== At3g15450 – Aluminum induced protein with YGL and LRDR motifs in Arabidopsis thaliana ==

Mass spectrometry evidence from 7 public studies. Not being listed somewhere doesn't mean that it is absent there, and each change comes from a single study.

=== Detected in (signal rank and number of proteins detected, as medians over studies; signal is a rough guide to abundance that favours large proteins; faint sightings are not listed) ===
root; no. 3400 of 6400 (2 studies, 1300 to 5500)

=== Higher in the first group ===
dry seeds of Arabidopsis thaliana; YFP-AFP2 overexpression vs dwa1 dwa2 double mutant, both in dwa1 dwa2 background: quantified only in YFP-AFP2 dwa1 dwa2 (n=3)
leaves of hydroponically grown Arabidopsis thaliana Col-0 wild-type plants; cold (5 °C, 7 days) in the dark vs 20 °C at standard light, both with dexamethasone: 2.9-fold
leaves of hydroponically grown Arabidopsis thaliana plants carrying dexamethasone-inducible HvCKX2 (DEX:CKX); cold (5 °C, 7 days) in the dark vs 20 °C at standard light, both with dexamethasone: 3.5-fold
Arabidopsis thaliana Col-0 plants; carbon starvation vs control with carbon: 4.9-fold (n=4)
Arabidopsis thaliana plants; carbon starvation vs control with carbon, in atg5 knockout: 17-fold (n=4)
Arabidopsis thaliana plants; carbon starvation vs control with carbon, in atg7 knockout: 7.7-fold (n=4)
Arabidopsis thaliana plants; carbon starvation vs control with carbon, in atg8 nine-gene mutant: 23-fold (n=4)

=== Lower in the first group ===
Arabidopsis thaliana Col-0 plants; nitrogen starvation vs control with nitrogen: 370-fold (n=4)
Arabidopsis thaliana plants; nitrogen starvation vs control with nitrogen, in atg5 knockout: 230-fold (n=4)
Arabidopsis thaliana plants; nitrogen starvation vs control with nitrogen, in atg7 knockout: 5.1-fold (n=4)
Arabidopsis thaliana plants; nitrogen starvation vs control with nitrogen, in atg8 nine-gene mutant: 4.3-fold (n=4)

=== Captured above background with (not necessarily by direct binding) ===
click-enriched newly synthesized proteins from Arabidopsis thaliana seedlings; AHA-labelled click enrichment vs no-AHA control: 8-fold (n=4)

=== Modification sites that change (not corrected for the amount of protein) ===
S218 phosphorylation (AT3G15450): Arabidopsis thaliana suspension cell cultures; phosphate vs phosphate-starved: 12-fold higher (n=4)
S226 phosphorylation (AT3G15450): Arabidopsis thaliana suspension cell cultures; phosphate vs phosphate-starved: quantified only in phosphate (n=4)